Title: Targeted central carbon and amino acid metabolites in Babesia divergens merozoites

Babesia divergens is a tick-borne apicomplexan parasite that multiplies inside red blood cells and causes human babesiosis. Merozoites, the invasive stage released from infected cells, were collected from highly parasitised human red blood cell cultures by filtration and centrifugation, then extracted in cold methanol. A targeted triple-quadrupole method measured preselected metabolites from glycolysis, the TCA cycle, the pentose phosphate pathway and amino acid metabolism.

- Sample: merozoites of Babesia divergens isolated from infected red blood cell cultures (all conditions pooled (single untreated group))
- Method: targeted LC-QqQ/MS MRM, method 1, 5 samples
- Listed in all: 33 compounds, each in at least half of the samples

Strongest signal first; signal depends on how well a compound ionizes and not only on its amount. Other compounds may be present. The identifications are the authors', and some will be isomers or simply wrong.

{"Rank": 1, "Molecule": "Lactic acid"}
{"Rank": 2, "Molecule": "Pyruvic acid"}
{"Rank": 3, "Molecule": "Malic acid"}
{"Rank": 4, "Molecule": "Glutamic acid"}
{"Rank": 5, "Molecule": "Succinic acid"}
{"Rank": 6, "Molecule": "Aspartic acid"}
{"Rank": 7, "Molecule": "Citrulline"}
{"Rank": 8, "Molecule": "NAD+"}
{"Rank": 9, "Molecule": "Phenylalanine"}
{"Rank": 10, "Molecule": "Fructose 6-phosphate"}
{"Rank": 11, "Molecule": "Tryptophan"}
{"Rank": 12, "Molecule": "2-Oxoglutaric acid"}
{"Rank": 13, "Molecule": "Glutamine"}
{"Rank": 14, "Molecule": "Tyrosine"}
{"Rank": 15, "Molecule": "AMP"}
{"Rank": 16, "Molecule": "Asparagine"}
{"Rank": 17, "Molecule": "Ribulose 5-phosphate or Xylulose 5-phosphate"}
{"Rank": 18, "Molecule": "Glucose 6-phosphate"}
{"Rank": 19, "Molecule": "Serine"}
{"Rank": 20, "Molecule": "Threonine"}
{"Rank": 21, "Molecule": "Methionine"}
{"Rank": 22, "Molecule": "Citric acid or Isocitric acid"}
{"Rank": 23, "Molecule": "Fumaric acid"}
{"Rank": 24, "Molecule": "Ribose 5-phosphate"}
{"Rank": 25, "Molecule": "Leucine"}
{"Rank": 26, "Molecule": "Histidine"}
{"Rank": 27, "Molecule": "Dihydroxyacetone phosphate"}
{"Rank": 28, "Molecule": "Sedoheptulose 7-phosphate"}
{"Rank": 29, "Molecule": "Arginine"}
{"Rank": 30, "Molecule": "Phosphoenolpyruvic acid"}
{"Rank": 31, "Molecule": "Isoleucine"}
{"Rank": 32, "Molecule": "Proline"}
{"Rank": 33, "Molecule": "ADP"}

Lactic and pyruvic acids lead, in line with a parasite that relies heavily on glycolysis, followed by malic and glutamic acids. Signal intensities from different targeted transitions depend on how well each compound ionises, so ranks across metabolites are only a rough guide to amount. Merozoite pellets are not washed free of culture medium or red cell debris, so some signal may come from the host or the medium.